# rny (Ribonuclease Y) in Staphylococcus aureus

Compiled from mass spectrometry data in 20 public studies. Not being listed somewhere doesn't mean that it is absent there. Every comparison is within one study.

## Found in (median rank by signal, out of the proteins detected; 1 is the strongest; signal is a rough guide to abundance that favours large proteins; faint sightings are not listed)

  cultured cells | rank 370 of 1400 (18 studies, middle half 280 to 520)

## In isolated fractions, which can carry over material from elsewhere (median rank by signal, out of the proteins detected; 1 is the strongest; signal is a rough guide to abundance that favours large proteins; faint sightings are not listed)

  cultured cells, insoluble fraction | rank 120 of 600 (1 study)
  cultured cells, cell surface | rank 130 of 560 (1 study)

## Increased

  growth on bovine serum vs growth on BHI, in Staphylococcus aureus JE2 (MRSA) cultures grown on agar: 3.3x (n=5)
  growth in milk vs growth on BHI, in Staphylococcus aureus JE2 (MRSA) cultures grown on agar: 1.9x (n=5)

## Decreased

  500 µM 2,2-dipyridyl (6 h) vs untreated, in Staphylococcus aureus USA300 LAC wild-type cells grown in TSB: 1.6x (n=3)
  cefazolin (16 µg/mL) vs untreated, in Staphylococcus aureus USA300 JE2 cultures in BHI broth: 1.5x (n=3)
  growth in milk vs growth on bovine serum, in Staphylococcus aureus JE2 (MRSA) cultures grown on agar: 1.6x (n=5)